APZ42_028345 (Complex I-B22) in Daphnia magna [A0A164QQE1]

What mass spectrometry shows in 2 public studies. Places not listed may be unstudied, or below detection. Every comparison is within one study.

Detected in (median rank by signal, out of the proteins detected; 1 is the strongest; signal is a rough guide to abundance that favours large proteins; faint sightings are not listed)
  whole body [rank 430 of 4400 (1 study)]
  gut [rank 860 of 5000 (1 study)]
  whole organism [rank 1200 of 2300 (1 study)]